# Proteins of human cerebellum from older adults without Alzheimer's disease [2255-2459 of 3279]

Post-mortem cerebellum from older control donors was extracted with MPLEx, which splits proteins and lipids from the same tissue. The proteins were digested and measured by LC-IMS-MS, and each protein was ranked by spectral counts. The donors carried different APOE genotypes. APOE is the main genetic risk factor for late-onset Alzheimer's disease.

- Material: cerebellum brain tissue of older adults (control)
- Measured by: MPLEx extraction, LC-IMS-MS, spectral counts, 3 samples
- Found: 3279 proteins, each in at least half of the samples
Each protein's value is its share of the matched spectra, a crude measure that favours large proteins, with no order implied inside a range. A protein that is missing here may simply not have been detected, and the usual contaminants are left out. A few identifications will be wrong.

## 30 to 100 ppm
- AASDHPPT L-aminoadipate-semialdehyde dehydrogenase-phosphopantetheinyl transferase [Q9NRN7]
- ABCE1 ATP-binding cassette sub-family E member 1 [P61221]
- ABCF1 ATP-binding cassette sub-family F member 1 [Q8NE71]
- ACOT13 Acyl-coenzyme A thioesterase 13 [Q9NPJ3]
- ADARB1 Double-stranded RNA-specific editase 1 [P78563]
- ADIRF Adipogenesis regulatory factor [Q15847]
- ADSS2 Adenylosuccinate synthetase isozyme 2 [P30520]
- AGAP2 Arf-GAP with GTPase, ANK repeat and PH domain-containing protein 2 [Q99490]
- AIDA Axin interactor, dorsalization-associated protein [Q96BJ3]
- AIFM3 Apoptosis-inducing factor 3 [Q96NN9]
- AIMP1 Aminoacyl tRNA synthase complex-interacting multifunctional protein 1 [Q12904]
- AIMP2 Aminoacyl tRNA synthase complex-interacting multifunctional protein 2 [Q13155]
- AKR1C3 Aldo-keto reductase family 1 member C3 [P42330]
- AMER2 APC membrane recruitment protein 2 [Q8N7J2]
- ANKS1B Ankyrin repeat and sterile alpha motif domain-containing protein 1B [Q7Z6G8]
- ANLN Anillin [Q9NQW6]
- ANXA11 Annexin A11 [P50995]
- AP3M1 AP-3 complex subunit mu-1 [Q9Y2T2]
- APBA2 Amyloid-beta A4 precursor protein-binding family A member 2 [Q99767]
- APOL2 Apolipoprotein L2 [Q9BQE5]
- ARHGEF12 Rho guanine nucleotide exchange factor 12 [Q9NZN5]
- ARPIN Arpin [Q7Z6K5]
- ARSA Arylsulfatase A [P15289]
- ASMTL Probable bifunctional dTTP/UTP pyrophosphatase/methyltransferase protein [O95671]
- ATAT1 Alpha-tubulin N-acetyltransferase 1 [Q5SQI0]
- ATP6V1G1 V-type proton ATPase subunit G 1 [O75348]
- ATP9A Probable phospholipid-transporting ATPase IIA [O75110]
- ATPAF1 ATP synthase mitochondrial F1 complex assembly factor 1 [Q5TC12]
- B2M Beta-2-microglobulin [P61769]
- B4GAT1 Beta-1,4-glucuronyltransferase 1 [O43505]
- BAZ1B Tyrosine-protein kinase BAZ1B [Q9UIG0]
- BCAR1 Breast cancer anti-estrogen resistance protein 1 [P56945]
- BCAT1 Branched-chain-amino-acid aminotransferase, cytosolic [P54687]
- BCAT2 Branched-chain-amino-acid aminotransferase, mitochondrial [O15382]
- BPGM Bisphosphoglycerate mutase [P07738]
- BPHL Serine hydrolase BPHL [Q86WA6]
- BSDC1 BSD domain-containing protein 1 [Q9NW68]
- BTF3L4 Transcription factor BTF3 homolog 4 [Q96K17]
- C2CD2L Phospholipid transfer protein C2CD2L [O14523]
- C2CD5 C2 domain-containing protein 5 [Q86YS7]
- CCDC22 Coiled-coil domain-containing protein 22 [O60826]
- CELF4 CUGBP Elav-like family member 4 [Q9BZC1]
- CLMN Calmin [Q96JQ2]
- CLNS1A Methylosome subunit pICln [P54105]
- CLYBL Citramalyl-CoA lyase, mitochondrial [Q8N0X4]
- CNN1 Calponin-1 [P51911]
- COL14A1 Collagen alpha-1(XIV) chain [Q05707]
- COMMD4 COMM domain-containing protein 4 [Q9H0A8]
- COPG1 Coatomer subunit gamma-1 [Q9Y678]
- COQ5 2-methoxy-6-polyprenyl-1,4-benzoquinol methylase, mitochondrial [Q5HYK3]
- CSTF1 Cleavage stimulation factor subunit 1 [Q05048]
- CSTF2 Cleavage stimulation factor subunit 2 [P33240]
- CTNNBL1 Beta-catenin-like protein 1 [Q8WYA6]
- CTPS1 CTP synthase 1 [P17812]
- CUL2 Cullin-2 [Q13617]
- CYGB Cytoglobin [Q8WWM9]
- CYRIA CYFIP-related Rac1 interactor A [Q9H0Q0]
- DARS2 Aspartate--tRNA ligase, mitochondrial [Q6PI48]
- DDX46 Probable ATP-dependent RNA helicase DDX46 [Q7L014]
- ECHDC1 Ethylmalonyl-CoA decarboxylase [Q9NTX5]
- EIF2B4 Translation initiation factor eIF2B subunit delta [Q9UI10]
- EIF3G Eukaryotic translation initiation factor 3 subunit G [O75821]
- EIF3H Eukaryotic translation initiation factor 3 subunit H [O15372]
- EIF3J Eukaryotic translation initiation factor 3 subunit J [O75822]
- EIF4G3 Eukaryotic translation initiation factor 4 gamma 3 [O43432]
- EPS15 Epidermal growth factor receptor substrate 15 [P42566]
- EXOC2 Exocyst complex component 2 [Q96KP1]
- FBXL15 F-box/LRR-repeat protein 15 [Q9H469]
- FHIT Bis(5'-adenosyl)-triphosphatase [P49789]
- FIS1 Mitochondrial fission 1 protein [Q9Y3D6]
- FMN2 Formin-2 [Q9NZ56]
- FN1 Fibronectin [P02751]
- G3BP1 Ras GTPase-activating protein-binding protein 1 [Q13283]
- GABBR2 Gamma-aminobutyric acid type B receptor subunit 2 [O75899]
- GC Vitamin D-binding protein [P02774]
- GIPC1 PDZ domain-containing protein GIPC1 [O14908]
- GLTP Glycolipid transfer protein [Q9NZD2]
- GOLPH3 Golgi phosphoprotein 3 [Q9H4A6]
- GPRIN1 G protein-regulated inducer of neurite outgrowth 1 [Q7Z2K8]
- GPRIN3 G protein-regulated inducer of neurite outgrowth 3 [Q6ZVF9]
- HEXB Beta-hexosaminidase subunit beta [P07686]
- HSD17B8 (3R)-3-hydroxyacyl-CoA dehydrogenase [Q92506]
- IGHG3 Immunoglobulin heavy constant gamma 3 [P01860]
- IQSEC2 IQ motif and SEC7 domain-containing protein 2 [Q5JU85]
- IRF2BPL Probable E3 ubiquitin-protein ligase IRF2BPL [Q9H1B7]
- ITPR2 Inositol 1,4,5-trisphosphate-gated calcium channel ITPR2 [Q14571]
- KCND2 A-type voltage-gated potassium channel KCND2 [Q9NZV8]
- KDSR 3-ketodihydrosphingosine reductase [Q06136]
- L2HGDH L-2-hydroxyglutarate dehydrogenase, mitochondrial [Q9H9P8]
- LDHD Probable D-lactate dehydrogenase, mitochondrial [Q86WU2]
- LGALS3BP Galectin-3-binding protein [Q08380]
- LIMCH1 LIM and calponin homology domains-containing protein 1 [Q9UPQ0]
- LMCD1 LIM and cysteine-rich domains protein 1 [Q9NZU5]
- LPGAT1 Acyl-CoA:lysophosphatidylglycerol acyltransferase 1 [Q92604]
- LSM6 U6 snRNA-associated Sm-like protein LSm6 [P62312]
- LZIC Protein LZIC [Q8WZA0]
- MAOA Amine oxidase [flavin-containing] A [P21397]
- MAP3K5 Mitogen-activated protein kinase kinase kinase 5 [Q99683]
- MAZ Myc-associated zinc finger protein [P56270]
- MECR Enoyl-[acyl-carrier-protein] reductase, mitochondrial [Q9BV79]
- MIA3_HUMAN Melanoma inhibitory activity protein 3
- MMAA Methylmalonic aciduria type A protein, mitochondrial [Q8IVH4]
- MRPL10 Large ribosomal subunit protein uL10m [Q7Z7H8]
- MRPS30 Large ribosomal subunit protein mL65 [Q9NP92]
- MRRF Ribosome-recycling factor, mitochondrial [Q96E11]
- MTMR2 Phosphatidylinositol-3,5-bisphosphate 3-phosphatase MTMR2 [Q13614]
- NAB2 NGFI-A-binding protein 2 [Q15742]
- NCBP1 Nuclear cap-binding protein subunit 1 [Q09161]
- NDUFB11 NADH dehydrogenase [ubiquinone] 1 beta subcomplex subunit 11, mitochondrial [Q9NX14]
- NES Nestin [P48681]
- NLGN2 Neuroligin-2 [Q8NFZ4]
- NOLC1 Nucleolar and coiled-body phosphoprotein 1 [Q14978]
- NPLOC4 Nuclear protein localization protein 4 homolog [Q8TAT6]
- NUBP2 Cytosolic Fe-S cluster assembly factor NUBP2 [Q9Y5Y2]
- NUCKS1 Nuclear ubiquitous casein and cyclin-dependent kinase substrate 1 [Q9H1E3]
- NUDT16 U8 snoRNA-decapping enzyme [Q96DE0]
- NUP85 Nuclear pore complex protein Nup85 [Q9BW27]
- OPLAH 5-oxoprolinase [O14841]
- ORM1 Alpha-1-acid glycoprotein 1 [P02763]
- OSTF1 Osteoclast-stimulating factor 1 [Q92882]
- PBDC1 Protein PBDC1 [Q9BVG4]
- PCYT1A Choline-phosphate cytidylyltransferase A [P49585]
- PDLIM3 PDZ and LIM domain protein 3 [Q53GG5]
- PFDN6 Prefoldin subunit 6 [O15212]
- PGFS_HUMAN Prostamide/prostaglandin F synthase
- PLXNA2 Plexin-A2 [O75051]
- PPP2R1B Serine/threonine-protein phosphatase 2A 65 kDa regulatory subunit A beta isoform [P30154]
- PPP2R5C Serine/threonine-protein phosphatase 2A 56 kDa regulatory subunit gamma isoform [Q13362]
- PPP4R3A Serine/threonine-protein phosphatase 4 regulatory subunit 3A [Q6IN85]
- PPP6C Serine/threonine-protein phosphatase 6 catalytic subunit [O00743]
- PREP Prolyl endopeptidase [P48147]
- PSMD8 26S proteasome non-ATPase regulatory subunit 8 [P48556]
- PTGR3 Prostaglandin reductase 3 [Q8N4Q0]
- PTPMT1 Phosphatidylglycerophosphatase and protein-tyrosine phosphatase 1 [Q8WUK0]
- RAB23 Ras-related protein Rab-23 [Q9ULC3]
- RAB31 Ras-related protein Rab-31 [Q13636]
- RAB5A Ras-related protein Rab-5A [P20339]
- RANBP6 Ran-binding protein 6 [O60518]
- RBFOX3 RNA binding protein fox-1 homolog 3 [A6NFN3]
- RBM17 Splicing factor 45 [Q96I25]
- RBM25 RNA-binding protein 25 [P49756]
- RPL11 Large ribosomal subunit protein uL5 [P62913]
- RPL23A Large ribosomal subunit protein uL23 [P62750]
- RPL31 Large ribosomal subunit protein eL31 [P62899]
- RPS15A Small ribosomal subunit protein uS8 [P62244]
- RPS24 Small ribosomal subunit protein eS24 [P62847]
- RPS28 Small ribosomal subunit protein eS28 [P62857]
- SAA1 Serum amyloid A-1 protein [P0DJI8]
- SART1 U4/U6.U5 tri-snRNP-associated protein 1 [O43290]
- SCAMP3 Secretory carrier-associated membrane protein 3 [O14828]
- SCYL1 N-terminal kinase-like protein [Q96KG9]
- SERPING1 Plasma protease C1 inhibitor [P05155]
- SF3B5 Splicing factor 3B subunit 5 [Q9BWJ5]
- SHANK2 SH3 and multiple ankyrin repeat domains protein 2 [Q9UPX8]
- SHPK Sedoheptulokinase [Q9UHJ6]
- SIRPB1 Signal-regulatory protein beta-1 [O00241]
- SIRT3 NAD-dependent protein deacetylase sirtuin-3, mitochondrial [Q9NTG7]
- SLC25A25 Mitochondrial adenyl nucleotide antiporter SLC25A25 [Q6KCM7]
- SLC25A40 Mitochondrial glutathione transporter SLC25A40 [Q8TBP6]
- SLC32A1 Vesicular inhibitory amino acid transporter [Q9H598]
- SLK STE20-like serine/threonine-protein kinase [Q9H2G2]
- SNRPB2 U2 small nuclear ribonucleoprotein B'' [P08579]
- SNTB1 Beta-1-syntrophin [Q13884]
- SRP14 Signal recognition particle 14 kDa protein [P37108]
- SRR Serine racemase [Q9GZT4]
- SRRM1 Serine/arginine repetitive matrix protein 1 [Q8IYB3]
- SSR4 Translocon-associated protein subunit delta [P51571]
- STAT5B Signal transducer and activator of transcription 5B [P51692]
- STRBP Spermatid perinuclear RNA-binding protein [Q96SI9]
- STUB1 E3 ubiquitin-protein ligase CHIP [Q9UNE7]
- STXBP5L Syntaxin-binding protein 5-like [Q9Y2K9]
- SUCLG2 Succinate--CoA ligase [GDP-forming] subunit beta, mitochondrial [Q96I99]
- SYNGAP1 Ras/Rap GTPase-activating protein SynGAP [Q96PV0]
- TBC1D15 TBC1 domain family member 15 [Q8TC07]
- TBL1XR1 F-box-like/WD repeat-containing protein TBL1XR1 [Q9BZK7]
- TCEAL6 Transcription elongation factor A protein-like 6 [Q6IPX3]
- TCERG1 Transcription elongation regulator 1 [O14776]
- THNSL1 Threonine synthase-like 1 [Q8IYQ7]
- TIA1 Cytotoxic granule associated RNA binding protein TIA1 [P31483]
- TIMM8A Mitochondrial import inner membrane translocase subunit Tim8 A [O60220]
- TMED7 Transmembrane emp24 domain-containing protein 7 [Q9Y3B3]
- TMEM205 Transmembrane protein 205 [Q6UW68]
- TMEM65 Transmembrane protein 65 [Q6PI78]
- TOMM22 Mitochondrial import receptor subunit TOM22 homolog [Q9NS69]
- TPRG1L Tumor protein p63-regulated gene 1-like protein [Q5T0D9]
- TSSC1_HUMAN Protein TSSC1
- TUBA4B Tubulin-like protein alpha-4B [Q9H853]
- U2AF1 Splicing factor U2AF 35 kDa subunit [Q01081]
- UBTF Nucleolar transcription factor 1 [P17480]
- UBXN1 UBX domain-containing protein 1 [Q04323]
- UCHL3 Ubiquitin carboxyl-terminal hydrolase isozyme L3 [P15374]
- UQCRH Cytochrome b-c1 complex subunit 6, mitochondrial [P07919]
- VPS11 Vacuolar protein sorting-associated protein 11 homolog [Q9H270]
- VPS13C Intermembrane lipid transfer protein VPS13C [Q709C8]
- VPS28 Vacuolar protein sorting-associated protein 28 homolog [Q9UK41]
- VPS4B Vacuolar protein sorting-associated protein 4B [O75351]
- VPS53 Vacuolar protein sorting-associated protein 53 homolog [Q5VIR6]
- WASHC4 WASH complex subunit 4 [Q2M389]
- WASHC5 WASH complex subunit 5 [Q12768]
- WDR20 WD repeat-containing protein 20 [Q8TBZ3]
- WDR44 WD repeat-containing protein 44 [Q5JSH3]
- WDR48 WD repeat-containing protein 48 [Q8TAF3]
- YARS2 Tyrosine--tRNA ligase, mitochondrial [Q9Y2Z4]
- YKT6 Synaptobrevin homolog YKT6 [O15498]
- ZYX Zyxin [Q15942]